== bioD2 ATP-dependent dethiobiotin synthetase BioD 2 in Yersinia pestis ==

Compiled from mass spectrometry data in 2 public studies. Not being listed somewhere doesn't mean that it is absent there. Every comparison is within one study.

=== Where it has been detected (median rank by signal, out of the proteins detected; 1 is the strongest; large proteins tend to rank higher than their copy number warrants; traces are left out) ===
cultured cells | #440 of 1600 (1 study)

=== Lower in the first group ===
hdfR deletion vs wild type, grown at 21 °C [Yersinia pestis KIM10+ grown in LB broth at 21 °C to mid-exponential phase]: 1.8x (n=5)
hdfR deletion vs wild type, grown at 37 °C [Yersinia pestis KIM10+ grown in LB broth at 37 °C to mid-exponential phase]: 3.6x (n=5)